## Cell suspension cultures versus in vitro plantlet leaves in Coffea arabica (rows 1–212 of 1699)

Cell suspension cultures of Arabian coffee, grown as dispersed cells in liquid medium, were compared with leaves of in vitro plantlets. Suspension cells are dedifferentiated and largely non-photosynthetic, whereas leaves are differentiated green organs. The study looked in particular at proteins of auxin signalling, transport and conjugation, such as GH3 and UDP-glycosyltransferases.

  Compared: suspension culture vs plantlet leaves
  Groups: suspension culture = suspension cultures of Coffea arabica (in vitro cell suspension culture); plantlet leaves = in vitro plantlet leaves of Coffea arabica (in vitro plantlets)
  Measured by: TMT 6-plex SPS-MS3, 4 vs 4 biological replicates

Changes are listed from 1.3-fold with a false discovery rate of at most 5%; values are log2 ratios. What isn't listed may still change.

Of 2331 proteins compared, 905 were higher and 794 lower in “suspension culture” than in “plantlet leaves”.

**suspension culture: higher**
{"Id": "CDP06109", "Protein": "Probable glutathione S-transferase", "Log2 ratio": "+5.5", "q": "2e-08"}
{"Id": "CDP12304", "Protein": "Gibberellin-regulated protein 4", "Log2 ratio": "+4.9", "q": 0.0003}
{"Id": "CDP04088", "Protein": "Apyrase", "Log2 ratio": "+4.8", "q": "5e-10"}
{"Id": "CDP20787", "Protein": "Glycine-rich protein DC7.1", "Log2 ratio": "+4.7", "q": "6e-08"}
{"Id": "CDP09728", "Protein": "", "Log2 ratio": "+4.7", "q": "3e-08"}
{"Id": "CDP07624", "Protein": "Cytochrome P450 708A2", "Log2 ratio": "+4.7", "q": "2e-08"}
{"Id": "CDP09754", "Protein": "Glutathione S-transferase T1", "Log2 ratio": "+4.2", "q": "2e-08"}
{"Id": "CDP18910", "Protein": "Cytochrome P450 708A2", "Log2 ratio": "+4.1", "q": "2e-05"}
{"Id": "CDP02150", "Protein": "", "Log2 ratio": "+4.0", "q": "1e-07"}
{"Id": "CDO98552", "Protein": "Kunitz trypsin inhibitor 5", "Log2 ratio": "+3.9", "q": "3e-08"}
{"Id": "CDP15120", "Protein": "UDP-glycosyltransferase 75C1", "Log2 ratio": "+3.9", "q": "5e-07"}
{"Id": "CDP00264", "Protein": "", "Log2 ratio": "+3.8", "q": "2e-08"}
{"Id": "CDP00178", "Protein": "Probable xyloglucan endotransglucosylase/hydrolase protein 33", "Log2 ratio": "+3.8", "q": "3e-05"}
{"Id": "CDP18241", "Protein": "", "Log2 ratio": "+3.8", "q": 0.0005}
{"Id": "CDP14907", "Protein": "Germin-like protein 3-6", "Log2 ratio": "+3.7", "q": 0.002}
{"Id": "CDP15759", "Protein": "Receptor-like protein 33", "Log2 ratio": "+3.6", "q": "2e-07"}
{"Id": "CDP16155", "Protein": "", "Log2 ratio": "+3.6", "q": "3e-06"}
{"Id": "CDO99717", "Protein": "Pectinesterase/pectinesterase inhibitor 18", "Log2 ratio": "+3.6", "q": "7e-08"}
{"Id": "CDP20458", "Protein": "", "Log2 ratio": "+3.5", "q": "8e-06"}
{"Id": "CDP12588", "Protein": "", "Log2 ratio": "+3.4", "q": 0.0009}
{"Id": "CDP02145", "Protein": "Alpha-dioxygenase 2", "Log2 ratio": "+3.4", "q": "3e-09"}
{"Id": "CDP15081", "Protein": "Probable pectate lyase 18", "Log2 ratio": "+3.3", "q": "1e-06"}
{"Id": "CDP01813", "Protein": "", "Log2 ratio": "+3.3", "q": "4e-09"}
{"Id": "CDP11514", "Protein": "", "Log2 ratio": "+3.2", "q": "7e-05"}
{"Id": "CDP16197", "Protein": "", "Log2 ratio": "+3.2", "q": "1e-08"}
{"Id": "CDO99610", "Protein": "", "Log2 ratio": "+3.2", "q": 0.002}
{"Id": "CDP10745", "Protein": "12-oxophytodienoate reductase 1", "Log2 ratio": "+3.2", "q": "4e-09"}
{"Id": "CDP16024", "Protein": "7-deoxyloganetic acid glucosyltransferase", "Log2 ratio": "+3.2", "q": 0.0003}
{"Id": "CDP06868", "Protein": "Secoisolariciresinol dehydrogenase", "Log2 ratio": "+3.2", "q": "4e-06"}
{"Id": "CDP10318", "Protein": "Major allergen Pru ar 1", "Log2 ratio": "+3.1", "q": "7e-08"}
{"Id": "CDO98292", "Protein": "", "Log2 ratio": "+3.1", "q": "4e-05"}
{"Id": "CDP19854", "Protein": "Probable sarcosine oxidase", "Log2 ratio": "+3.1", "q": "1e-08"}
{"Id": "CDP00817", "Protein": "Pectinesterase inhibitor 7", "Log2 ratio": "+3.1", "q": "4e-07"}
{"Id": "CDO98560", "Protein": "Miraculin", "Log2 ratio": "+3.1", "q": "3e-07"}
{"Id": "CDP05192", "Protein": "Oxalate--CoA ligase", "Log2 ratio": "+3.1", "q": "7e-06"}
{"Id": "CDP12596", "Protein": "Berberine bridge enzyme-like 18", "Log2 ratio": "+3.1", "q": 0.0001}
{"Id": "CDP10320", "Protein": "Major allergen Pru ar 1", "Log2 ratio": "+3.1", "q": "1e-09"}
{"Id": "CDP12362", "Protein": "", "Log2 ratio": "+3.0", "q": "1e-06"}
{"Id": "CDP08351", "Protein": "Protein ECERIFERUM 26-like", "Log2 ratio": "+3.0", "q": "3e-08"}
{"Id": "CDP05792", "Protein": "Pectinesterase/pectinesterase inhibitor PPE8B", "Log2 ratio": "+3.0", "q": "1e-07"}
{"Id": "CDP14657", "Protein": "Kirola", "Log2 ratio": "+3.0", "q": "6e-07"}
{"Id": "CDO99718", "Protein": "", "Log2 ratio": "+2.9", "q": "2e-09"}
{"Id": "CDP00960", "Protein": "Phosphoenolpyruvate carboxykinase (ATP) 1", "Log2 ratio": "+2.9", "q": "7e-09"}
{"Id": "CDP18509", "Protein": "Cysteine proteinase inhibitor 5", "Log2 ratio": "+2.8", "q": "3e-08"}
{"Id": "CDP10319", "Protein": "Major allergen Pru ar 1", "Log2 ratio": "+2.8", "q": "5e-08"}
{"Id": "CDP14520", "Protein": "Expansin-like A1", "Log2 ratio": "+2.8", "q": "3e-08"}
{"Id": "CDP01617", "Protein": "", "Log2 ratio": "+2.8", "q": "8e-08"}
{"Id": "CDP07872", "Protein": "", "Log2 ratio": "+2.8", "q": "2e-05"}
{"Id": "CDO98809", "Protein": "", "Log2 ratio": "+2.7", "q": "9e-09"}
{"Id": "CDP19301", "Protein": "Phenylacetaldehyde reductase", "Log2 ratio": "+2.7", "q": 0.0001}
{"Id": "CDP21488", "Protein": "", "Log2 ratio": "+2.7", "q": "9e-09"}
{"Id": "CDP19038", "Protein": "", "Log2 ratio": "+2.7", "q": 0.0007}
{"Id": "CDP20356", "Protein": "Probable aldo-keto reductase 4", "Log2 ratio": "+2.7", "q": "9e-05"}
{"Id": "CDO96939", "Protein": "Dirigent protein 21", "Log2 ratio": "+2.7", "q": "4e-07"}
{"Id": "CDP06220", "Protein": "UDP-glycosyltransferase 71K2", "Log2 ratio": "+2.7", "q": "1e-08"}
{"Id": "CDP08119", "Protein": "2-alkenal reductase (NADP(+)-dependent)", "Log2 ratio": "+2.7", "q": "1e-06"}
{"Id": "CDP20459", "Protein": "Glutathione S-transferase U9", "Log2 ratio": "+2.7", "q": 0.001}
{"Id": "CDP08669", "Protein": "", "Log2 ratio": "+2.6", "q": "2e-06"}
{"Id": "CDP08090", "Protein": "2-alkenal reductase (NADP(+)-dependent)", "Log2 ratio": "+2.6", "q": 0.0001}
{"Id": "CDP09755", "Protein": "", "Log2 ratio": "+2.6", "q": 0.0002}
{"Id": "CDP15504", "Protein": "", "Log2 ratio": "+2.6", "q": "3e-07"}
{"Id": "CDP11239", "Protein": "", "Log2 ratio": "+2.6", "q": "7e-07"}
{"Id": "CDP10334", "Protein": "", "Log2 ratio": "+2.6", "q": "1e-08"}
{"Id": "CDP10289", "Protein": "Probable aldo-keto reductase 2", "Log2 ratio": "+2.6", "q": "4e-05"}
{"Id": "CDP11579", "Protein": "Probable glutathione S-transferase parC", "Log2 ratio": "+2.6", "q": 0.002}
{"Id": "CDP19578", "Protein": "Polyneuridine-aldehyde esterase", "Log2 ratio": "+2.6", "q": 0.001}
{"Id": "CDP01414", "Protein": "L-ascorbate oxidase", "Log2 ratio": "+2.5", "q": "6e-08"}
{"Id": "CDP11973", "Protein": "Uncharacterized acetyltransferase At3g50280", "Log2 ratio": "+2.5", "q": "1e-08"}
{"Id": "CDP03348", "Protein": "", "Log2 ratio": "+2.5", "q": "3e-07"}
{"Id": "CDP03301", "Protein": "Bark storage protein A", "Log2 ratio": "+2.5", "q": 0.02}
{"Id": "CDO97206", "Protein": "", "Log2 ratio": "+2.5", "q": "3e-08"}
{"Id": "CDP09079", "Protein": "Laccase-3", "Log2 ratio": "+2.4", "q": 0.003}
{"Id": "CDP07855", "Protein": "UDP-glycosyltransferase 73C3", "Log2 ratio": "+2.4", "q": 0.0001}
{"Id": "CDP03995", "Protein": "UDP-glycosyltransferase 74G1", "Log2 ratio": "+2.4", "q": "1e-07"}
{"Id": "CDO97904", "Protein": "Beta-fructofuranosidase, insoluble isoenzyme CWINV3", "Log2 ratio": "+2.4", "q": "1e-06"}
{"Id": "CDP09579", "Protein": "Enoyl-CoA delta isomerase 3", "Log2 ratio": "+2.4", "q": 0.0002}
{"Id": "CDP04357", "Protein": "Protein disulfide isomerase-like 1-4", "Log2 ratio": "+2.4", "q": "1e-08"}
{"Id": "CDP06462", "Protein": "AMP deaminase", "Log2 ratio": "+2.3", "q": "2e-06"}
{"Id": "CDP04718", "Protein": "Alcohol dehydrogenase 1", "Log2 ratio": "+2.3", "q": 0.0002}
{"Id": "CDP19307", "Protein": "Phenylacetaldehyde reductase", "Log2 ratio": "+2.3", "q": 0.0001}
{"Id": "CDP10240", "Protein": "Probable 2-oxoacid dependent dioxygenase", "Log2 ratio": "+2.3", "q": "9e-08"}
{"Id": "CDP13870", "Protein": "Cytochrome P450 714A1", "Log2 ratio": "+2.3", "q": "6e-05"}
{"Id": "CDP16397", "Protein": "", "Log2 ratio": "+2.3", "q": "3e-06"}
{"Id": "CDP19847", "Protein": "Glutamate dehydrogenase A", "Log2 ratio": "+2.3", "q": "5e-08"}
{"Id": "CDP00929", "Protein": "UDP-glycosyltransferase 91C1", "Log2 ratio": "+2.3", "q": "3e-06"}
{"Id": "CDO99212", "Protein": "Deacetoxyvindoline 4-hydroxylase", "Log2 ratio": "+2.3", "q": "1e-05"}
{"Id": "CDP12010", "Protein": "Alcohol dehydrogenase 1", "Log2 ratio": "+2.3", "q": "4e-06"}
{"Id": "CDP15015", "Protein": "Malate synthase, glyoxysomal", "Log2 ratio": "+2.2", "q": "3e-07"}
{"Id": "CDO98503", "Protein": "", "Log2 ratio": "+2.2", "q": "4e-07"}
{"Id": "CDP07623", "Protein": "Cytochrome P450 87A3", "Log2 ratio": "+2.2", "q": 0.001}
{"Id": "CDP11888", "Protein": "UDP-glycosyltransferase 71A16", "Log2 ratio": "+2.2", "q": "2e-06"}
{"Id": "CDP03848", "Protein": "3-ketoacyl CoA thiolase 1, peroxisomal", "Log2 ratio": "+2.2", "q": "3e-06"}
{"Id": "CDP19306", "Protein": "", "Log2 ratio": "+2.2", "q": "1e-05"}
{"Id": "CDP00799", "Protein": "Kirola", "Log2 ratio": "+2.2", "q": 0.0004}
{"Id": "CDP00179", "Protein": "Benzaldehyde dehydrogenase, mitochondrial", "Log2 ratio": "+2.2", "q": "2e-07"}
{"Id": "CDO98140", "Protein": "", "Log2 ratio": "+2.2", "q": 0.0003}
{"Id": "CDO97146", "Protein": "", "Log2 ratio": "+2.2", "q": "1e-07"}
{"Id": "CDP10935", "Protein": "Aspartic proteinase Asp1", "Log2 ratio": "+2.2", "q": "4e-07"}
{"Id": "CDP10285", "Protein": "Probable aldo-keto reductase 2", "Log2 ratio": "+2.2", "q": 0.004}
{"Id": "CDP13563", "Protein": "Glyceraldehyde-3-phosphate dehydrogenase GAPCP2, chloroplastic", "Log2 ratio": "+2.1", "q": "9e-09"}
{"Id": "CDO99537", "Protein": "", "Log2 ratio": "+2.1", "q": 0.0001}
{"Id": "CDP03044", "Protein": "Pectinesterase inhibitor 7", "Log2 ratio": "+2.1", "q": "1e-05"}
{"Id": "CDO99592", "Protein": "Polyphenol oxidase, chloroplastic", "Log2 ratio": "+2.1", "q": "1e-07"}
{"Id": "CDP02681", "Protein": "", "Log2 ratio": "+2.1", "q": 0.002}
{"Id": "CDP21311", "Protein": "Triacylglycerol lipase OBL1", "Log2 ratio": "+2.1", "q": "4e-05"}
{"Id": "CDO97637", "Protein": "", "Log2 ratio": "+2.1", "q": "9e-08"}

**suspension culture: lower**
{"Id": "atpB", "Protein name": "ATP synthase subunit beta, chloroplastic", "Organism": "Lepidium virginicum", "Log2 ratio": -6.5, "q": "1e-08"}
{"Id": "CDP18510", "Protein name": "", "Organism": "", "Log2 ratio": -6.3, "q": "3e-08"}
{"Id": "CDP03826", "Protein name": "Photosystem I reaction center subunit IV B, chloroplastic", "Organism": "", "Log2 ratio": -6.3, "q": "1e-07"}
{"Id": "CDP18337", "Protein name": "Dirigent protein 11", "Organism": "", "Log2 ratio": -6.3, "q": "3e-08"}
{"Id": "CDP09617", "Protein name": "Lichenase", "Organism": "", "Log2 ratio": -6.2, "q": "6e-07"}
{"Id": "RBCS2", "Protein name": "Ribulose bisphosphate carboxylase small subunit, chloroplastic 2", "Organism": "Solanum tuberosum", "Log2 ratio": -5.8, "q": "1e-06"}
{"Id": "CDP17070", "Protein name": "Calvin cycle protein CP12-2, chloroplastic", "Organism": "", "Log2 ratio": -5.7, "q": "2e-05"}
{"Id": "atpA", "Protein name": "ATP synthase subunit alpha, chloroplastic", "Organism": "Atropa belladonna", "Log2 ratio": -5.7, "q": "3e-08"}
{"Id": "CDP06535", "Protein name": "Fructose-1,6-bisphosphatase, chloroplastic", "Organism": "", "Log2 ratio": -5.6, "q": "6e-07"}
{"Id": "CDP17852", "Protein name": "Acidic endochitinase", "Organism": "", "Log2 ratio": -5.5, "q": "2e-08"}
{"Id": "CDP14743", "Protein name": "Photosystem II repair protein PSB27-H1, chloroplastic", "Organism": "", "Log2 ratio": -5.5, "q": "7e-08"}
{"Id": "CDP21410", "Protein name": "Pterocarpan synthase 1", "Organism": "", "Log2 ratio": -5.5, "q": 0.0005}
{"Id": "CDP12988", "Protein name": "Glycine cleavage system H protein, mitochondrial", "Organism": "", "Log2 ratio": -5.4, "q": "1e-09"}
{"Id": "psaC", "Protein name": "Photosystem I iron-sulfur center", "Organism": "Dioscorea elephantipes", "Log2 ratio": -5.4, "q": "3e-05"}
{"Id": "CDP10720", "Protein name": "", "Organism": "", "Log2 ratio": -5.4, "q": "4e-07"}
{"Id": "CDP14198", "Protein name": "Non-specific lipid-transfer protein", "Organism": "", "Log2 ratio": -5.3, "q": "4e-06"}
{"Id": "CDP21021", "Protein name": "Phenylcoumaran benzylic ether reductase Pyrc5", "Organism": "", "Log2 ratio": -5.3, "q": "1e-06"}
{"Id": "CDP16242", "Protein name": "Thaumatin-like protein", "Organism": "", "Log2 ratio": -5.2, "q": "2e-08"}
{"Id": "CDP13340", "Protein name": "Chlorophyll a-b binding protein, chloroplastic", "Organism": "", "Log2 ratio": -5.2, "q": "5e-06"}
{"Id": "CDO97468", "Protein name": "Chlorophyll a-b binding protein CP24 10A, chloroplastic", "Organism": "", "Log2 ratio": -5.1, "q": "9e-05"}
{"Id": "CDP11537", "Protein name": "Chlorophyll a-b binding protein CP26, chloroplastic", "Organism": "", "Log2 ratio": -5.1, "q": "7e-09"}
{"Id": "CDP04798", "Protein name": "Allergen Act d 3", "Organism": "", "Log2 ratio": -5.1, "q": "5e-05"}
{"Id": "CDP12835", "Protein name": "Citrate-binding protein", "Organism": "", "Log2 ratio": -5.0, "q": "3e-05"}
{"Id": "CDP09734", "Protein name": "Zeaxanthin epoxidase, chloroplastic", "Organism": "", "Log2 ratio": -5.0, "q": "1e-08"}
{"Id": "CDP17606", "Protein name": "Photosystem I reaction center subunit III, chloroplastic", "Organism": "", "Log2 ratio": -4.9, "q": "8e-08"}
{"Id": "CDO98021", "Protein name": "Protein CURVATURE THYLAKOID 1C, chloroplastic", "Organism": "", "Log2 ratio": -4.9, "q": "1e-08"}
{"Id": "CDP16686", "Protein name": "30S ribosomal protein S21, chloroplastic", "Organism": "", "Log2 ratio": -4.8, "q": "3e-05"}
{"Id": "CDP03095", "Protein name": "Auxin-binding protein ABP20", "Organism": "", "Log2 ratio": -4.8, "q": "6e-08"}
{"Id": "CDO99047", "Protein name": "Primary amine oxidase", "Organism": "", "Log2 ratio": -4.8, "q": "3e-05"}
{"Id": "CDP21726", "Protein name": "Miraculin", "Organism": "", "Log2 ratio": -4.7, "q": "3e-06"}
{"Id": "CDO97326", "Protein name": "Pathogenesis-related leaf protein 4", "Organism": "", "Log2 ratio": -4.7, "q": "6e-06"}
{"Id": "CDP08728", "Protein name": "Protein CURVATURE THYLAKOID 1A, chloroplastic", "Organism": "", "Log2 ratio": -4.7, "q": "2e-07"}
{"Id": "CDP11894", "Protein name": "Cytochrome b6-f complex iron-sulfur subunit 1, chloroplastic", "Organism": "", "Log2 ratio": -4.7, "q": "2e-07"}
{"Id": "psbH", "Protein name": "Photosystem II reaction center protein H", "Organism": "Coffea arabica", "Log2 ratio": -4.7, "q": "2e-05"}
{"Id": "psbE", "Protein name": "Cytochrome b559 subunit alpha", "Organism": "Cuscuta reflexa", "Log2 ratio": -4.6, "q": "2e-05"}
{"Id": "CDP02651", "Protein name": "Probable xyloglucan endotransglucosylase/hydrolase protein 6", "Organism": "", "Log2 ratio": -4.6, "q": "3e-08"}
{"Id": "CDP01892", "Protein name": "Ferredoxin--NADP reductase, leaf-type isozyme, chloroplastic", "Organism": "", "Log2 ratio": -4.6, "q": "3e-09"}
{"Id": "CDP01335", "Protein name": "Patatin-like protein 2", "Organism": "", "Log2 ratio": -4.6, "q": "6e-07"}
{"Id": "CDP03395", "Protein name": "Heme-binding-like protein At3g10130, chloroplastic", "Organism": "", "Log2 ratio": -4.6, "q": "2e-08"}
{"Id": "CAB7", "Protein name": "Chlorophyll a-b binding protein 7, chloroplastic", "Organism": "Nicotiana tabacum", "Log2 ratio": -4.5, "q": "3e-06"}
{"Id": "CDP02430", "Protein name": "Oxygen-evolving enhancer protein 1, chloroplastic", "Organism": "", "Log2 ratio": -4.5, "q": "1e-07"}
{"Id": "CDP02690", "Protein name": "Serine hydroxymethyltransferase, mitochondrial", "Organism": "", "Log2 ratio": -4.4, "q": "2e-06"}
{"Id": "CDP08699", "Protein name": "Rhodanese-like domain-containing protein 4, chloroplastic", "Organism": "", "Log2 ratio": -4.4, "q": "1e-06"}
{"Id": "CDP11724", "Protein name": "Phosphoribulokinase, chloroplastic", "Organism": "", "Log2 ratio": -4.4, "q": "1e-08"}
{"Id": "CDP17964", "Protein name": "UPF0603 protein At1g54780, chloroplastic", "Organism": "", "Log2 ratio": -4.4, "q": "3e-09"}
{"Id": "CDP06131", "Protein name": "", "Organism": "", "Log2 ratio": -4.4, "q": "1e-09"}
{"Id": "CDP19703", "Protein name": "Pathogenesis-related protein P2", "Organism": "", "Log2 ratio": -4.4, "q": "3e-05"}
{"Id": "RBCS2", "Protein name": "Ribulose bisphosphate carboxylase small subunit, chloroplastic 2", "Organism": "Nicotiana sylvestris", "Log2 ratio": -4.4, "q": "4e-06"}
{"Id": "CDP04367", "Protein name": "Chlorophyll a-b binding protein 6A, chloroplastic", "Organism": "", "Log2 ratio": -4.3, "q": "2e-05"}
{"Id": "petD", "Protein name": "Cytochrome b6-f complex subunit 4", "Organism": "Nymphaea alba", "Log2 ratio": -4.3, "q": "6e-05"}
{"Id": "CDP18560", "Protein name": "Glyceraldehyde-3-phosphate dehydrogenase A, chloroplastic", "Organism": "", "Log2 ratio": -4.3, "q": "5e-10"}
{"Id": "rbcL", "Protein name": "Ribulose bisphosphate carboxylase large chain", "Organism": "Borago officinalis", "Log2 ratio": -4.3, "q": "6e-09"}
{"Id": "CDO99700", "Protein name": "Oxygen-evolving enhancer protein 3, chloroplastic", "Organism": "", "Log2 ratio": -4.3, "q": "3e-08"}
{"Id": "psaA", "Protein name": "Photosystem I P700 chlorophyll a apoprotein A1", "Organism": "Coffea arabica", "Log2 ratio": -4.2, "q": "2e-08"}
{"Id": "CDO98255", "Protein name": "", "Organism": "", "Log2 ratio": -4.2, "q": "2e-07"}
{"Id": "CDP17859", "Protein name": "Oxygen-evolving enhancer protein 2, chloroplastic", "Organism": "", "Log2 ratio": -4.2, "q": "5e-10"}
{"Id": "CDP04403", "Protein name": "ATP synthase gamma chain, chloroplastic", "Organism": "", "Log2 ratio": -4.2, "q": "2e-08"}
{"Id": "CDP12284", "Protein name": "Chlorophyll a-b binding protein P4, chloroplastic", "Organism": "", "Log2 ratio": -4.2, "q": "2e-08"}
{"Id": "CDP06495", "Protein name": "Chlorophyll a-b binding protein CP29.2, chloroplastic", "Organism": "", "Log2 ratio": -4.2, "q": "5e-10"}
{"Id": "CDP19007", "Protein name": "Chlorophyll a-b binding protein 36, chloroplastic", "Organism": "", "Log2 ratio": -4.2, "q": "1e-07"}
{"Id": "CDP07271", "Protein name": "Glyceraldehyde-3-phosphate dehydrogenase B, chloroplastic", "Organism": "", "Log2 ratio": -4.2, "q": "5e-10"}
{"Id": "CAB13", "Protein name": "Chlorophyll a-b binding protein 13, chloroplastic", "Organism": "Solanum lycopersicum", "Log2 ratio": -4.2, "q": "7e-06"}
{"Id": "CDP17956", "Protein name": "Subtilisin-like protease SBT3", "Organism": "", "Log2 ratio": -4.1, "q": "4e-06"}
{"Id": "CDP11563", "Protein name": "Bifunctional monodehydroascorbate reductase and carbonic anhydrase nectarin-3", "Organism": "", "Log2 ratio": -4.1, "q": "5e-07"}
{"Id": "CDP00127", "Protein name": "Ribulose bisphosphate carboxylase/oxygenase activase 1, chloroplastic", "Organism": "", "Log2 ratio": -4.1, "q": "7e-07"}
{"Id": "CDP02099", "Protein name": "50S ribosomal protein L12, chloroplastic", "Organism": "", "Log2 ratio": -4.1, "q": "9e-07"}
{"Id": "CDP08046", "Protein name": "UDP-glycosyltransferase 708C1", "Organism": "", "Log2 ratio": -4.0, "q": "2e-06"}
{"Id": "petB", "Protein name": "Cytochrome b6", "Organism": "Coffea arabica", "Log2 ratio": -4.0, "q": "2e-07"}
{"Id": "CDP00797", "Protein name": "MLP-like protein 31", "Organism": "", "Log2 ratio": -4.0, "q": "6e-07"}
{"Id": "CDP15323", "Protein name": "Peptidyl-prolyl cis-trans isomerase FKBP16-4, chloroplastic", "Organism": "", "Log2 ratio": -4.0, "q": "1e-08"}
{"Id": "CDP02435", "Protein name": "", "Organism": "", "Log2 ratio": -4.0, "q": "3e-08"}
{"Id": "RPS10", "Protein name": "Small ribosomal subunit protein uS10c", "Organism": "Mesembryanthemum crystallinum", "Log2 ratio": -4.0, "q": "2e-06"}
{"Id": "CDP06912", "Protein name": "Ferredoxin-3, chloroplastic", "Organism": "", "Log2 ratio": -3.9, "q": "2e-05"}
{"Id": "CDP06588", "Protein name": "", "Organism": "", "Log2 ratio": -3.9, "q": "3e-08"}
{"Id": "CDO99040", "Protein name": "Photosystem I reaction center subunit II, chloroplastic", "Organism": "", "Log2 ratio": -3.9, "q": "1e-09"}
{"Id": "CDP18975", "Protein name": "Light-regulated protein 1, chloroplastic", "Organism": "", "Log2 ratio": -3.9, "q": "4e-05"}
{"Id": "CDO98810", "Protein name": "Major allergen Pru ar 1", "Organism": "", "Log2 ratio": -3.9, "q": "5e-05"}
{"Id": "CDP05887", "Protein name": "Protochlorophyllide reductase, chloroplastic", "Organism": "", "Log2 ratio": -3.9, "q": "8e-06"}
{"Id": "CDP20245", "Protein name": "Norbelladine synthase", "Organism": "", "Log2 ratio": -3.9, "q": "2e-05"}
{"Id": "CDP16893", "Protein name": "Acidic endochitinase", "Organism": "", "Log2 ratio": -3.9, "q": "3e-05"}
{"Id": "CDP02111", "Protein name": "Carbonic anhydrase, chloroplastic", "Organism": "", "Log2 ratio": -3.9, "q": "3e-06"}
{"Id": "CDP14065", "Protein name": "Sedoheptulose-1,7-bisphosphatase, chloroplastic", "Organism": "", "Log2 ratio": -3.9, "q": "1e-05"}
{"Id": "CDP13668", "Protein name": "Fructose-bisphosphate aldolase 5, cytosolic", "Organism": "", "Log2 ratio": -3.8, "q": "3e-07"}
{"Id": "CDP10910", "Protein name": "Photosystem II 22 kDa protein, chloroplastic", "Organism": "", "Log2 ratio": -3.8, "q": "2e-07"}
{"Id": "CDP10980", "Protein name": "", "Organism": "", "Log2 ratio": -3.8, "q": "1e-07"}
{"Id": "CDP09836", "Protein name": "PGR5-like protein 1A, chloroplastic", "Organism": "", "Log2 ratio": -3.8, "q": "3e-05"}
{"Id": "CDP04183", "Protein name": "", "Organism": "", "Log2 ratio": -3.8, "q": "1e-06"}
{"Id": "CDP09032", "Protein name": "Osmotin-like protein", "Organism": "", "Log2 ratio": -3.8, "q": "6e-07"}
{"Id": "CDP15963", "Protein name": "ATP-dependent zinc metalloprotease FTSH 2, chloroplastic", "Organism": "", "Log2 ratio": -3.8, "q": "4e-08"}
{"Id": "CDP20139", "Protein name": "Ribulose bisphosphate carboxylase small chain SSU11A, chloroplastic", "Organism": "", "Log2 ratio": -3.8, "q": "5e-07"}
{"Id": "CDP17051", "Protein name": "Long chain acyl-CoA synthetase 6, peroxisomal", "Organism": "", "Log2 ratio": -3.7, "q": "3e-05"}
{"Id": "CDP03629", "Protein name": "Chloroplast stem-loop binding protein of 41 kDa a, chloroplastic", "Organism": "", "Log2 ratio": -3.7, "q": "4e-09"}
{"Id": "CDP13530", "Protein name": "ATP synthase subunit b', chloroplastic", "Organism": "", "Log2 ratio": -3.7, "q": 0.0006}
{"Id": "rpl14", "Protein name": "Large ribosomal subunit protein uL14c", "Organism": "Coffea arabica", "Log2 ratio": -3.7, "q": "3e-06"}
{"Id": "CDP11638", "Protein name": "Acidic endochitinase", "Organism": "", "Log2 ratio": -3.7, "q": "2e-06"}
{"Id": "rbcL", "Protein name": "Ribulose bisphosphate carboxylase large chain", "Organism": "Monarda didyma", "Log2 ratio": -3.7, "q": "4e-05"}
{"Id": "CDP14079", "Protein name": "", "Organism": "", "Log2 ratio": -3.6, "q": "4e-06"}
{"Id": "CDP14179", "Protein name": "Glucan endo-1,3-beta-glucosidase, acidic isoform PR-Q'", "Organism": "", "Log2 ratio": -3.6, "q": 0.0008}
{"Id": "rbcL", "Protein name": "Ribulose bisphosphate carboxylase large chain", "Organism": "Coffea arabica", "Log2 ratio": -3.6, "q": "8e-10"}
{"Id": "petA", "Protein name": "Cytochrome f", "Organism": "Coffea arabica", "Log2 ratio": -3.6, "q": "8e-10"}
{"Id": "P27774", "Protein name": "Phosphoribulokinase, chloroplastic", "Organism": "Mesembryanthemum crystallinum", "Log2 ratio": -3.6, "q": "2e-05"}
{"Id": "CDP03987", "Protein name": "Photosystem I reaction center subunit XI, chloroplastic", "Organism": "", "Log2 ratio": -3.6, "q": "9e-09"}
{"Id": "CDP01929", "Protein name": "Fructose-bisphosphate aldolase, chloroplastic", "Organism": "", "Log2 ratio": -3.6, "q": "4e-08"}
{"Id": "psbB", "Protein name": "Photosystem II CP47 reaction center protein", "Organism": "Fagopyrum esculentum", "Log2 ratio": -3.6, "q": 0.0002}
{"Id": "CDP06328", "Protein name": "Chlorophyll a-b binding protein 21, chloroplastic", "Organism": "", "Log2 ratio": -3.6, "q": "1e-05"}
{"Id": "CDO96912", "Protein name": "GDSL esterase/lipase At1g29670", "Organism": "", "Log2 ratio": -3.6, "q": "1e-07"}

Most chloroplast proteins fall steeply in suspension cells, including the ATP synthase alpha and beta subunits, the Rubisco small subunit, photosystem I and II components and light-harvesting proteins, consistent with a loss of photosynthetic tissue. Proteins raised in suspension cells include the auxin-induced protein PCNT107, a GAST1 homologue, a theta-class glutathione S-transferase and UDP-glycosyltransferase 75C1, which may conjugate auxins. Leaves and suspension cells differ in organ identity, medium and growth regulators, so these differences cannot be attributed to any one factor. The study used two biological replicates per material, so the four replicates per group are not independent individuals.